Title: CPR8 Peptidyl-prolyl cis-trans isomerase CYP8, Saccharomyces cerevisiae

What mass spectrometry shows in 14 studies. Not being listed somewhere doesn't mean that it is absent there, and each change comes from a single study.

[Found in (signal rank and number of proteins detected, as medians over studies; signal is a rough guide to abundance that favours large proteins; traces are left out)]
cultured cells [rank 2600 of 4100 (7 studies, 2400 to 3100)]

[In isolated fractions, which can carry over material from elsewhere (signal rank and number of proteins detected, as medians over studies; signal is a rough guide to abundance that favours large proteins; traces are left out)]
cultured cells, ER membranes, Rtn1 immunoisolation [rank 260 of 2300 (1 study)]
cultured cells, ER membranes, Elo3 immunoisolation [rank 260 of 2100 (1 study)]
cultured cells, 24,000 g pellet [rank 890 of 3400 (1 study)]
cultured cells, 12,000 g pellet [rank 1000 of 3600 (1 study)]

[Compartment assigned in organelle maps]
Golgi apparatus [yeast cells]

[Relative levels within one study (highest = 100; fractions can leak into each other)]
fractions of cultured cells: carbonate-washed membranes 100, ER membranes, Rtn1 immunoisolation 74, crude membranes 40, whole 13
fractions of cultured cells: 24,000 g pellet 100, 12,000 g pellet 95, 6,000 g pellet 36, 78,000 g pellet 31, down to 3,000 g pellet 22

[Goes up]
oleate vs glucose as carbon source, in whole cells of Saccharomyces cerevisiae strain BY4741: 2.1x (n=4)

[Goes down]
ups1Δ vs wild type, in Saccharomyces cerevisiae cells grown in synthetic complete glucose medium: 1.6x (n=4)
37 °C for 60 min vs 25 °C, Hsf1-depleted Msn2/4-deleted cells, in Saccharomyces cerevisiae cells: quantified only in Mutant pellet 25C (n=3)
Hsf1 depletion with Msn2/Msn4 deletion vs wild type, at 37 °C for 60 min, in Saccharomyces cerevisiae cells: quantified only in WT pellet 37C (n=3)
2 h glycerol at 37°C vs glucose, wild type, in Saccharomyces cerevisiae BY4741 cells: 1.5x (n=4)
desiccated and rehydrated soluble fraction vs total lysate, in clarified lysate of Saccharomyces cerevisiae BY4742 cells from log-phase culture: 2.2x (n=3)
prior heat shock vs no heat shock, 1 h glucose starvation, in haploid Saccharomyces cerevisiae cells grown in SCD medium: 1.6x (n=4)

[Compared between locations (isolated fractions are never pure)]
Elo3-isolated ER membranes vs whole cell lysate, in Saccharomyces cerevisiae cells expressing Elo3 bait grown in SCD complete medium: 17x higher (n=3)
Rtn1-isolated ER membranes vs whole cell lysate, in Saccharomyces cerevisiae cells expressing Rtn1 bait grown in SCD complete medium: 19x higher (n=3)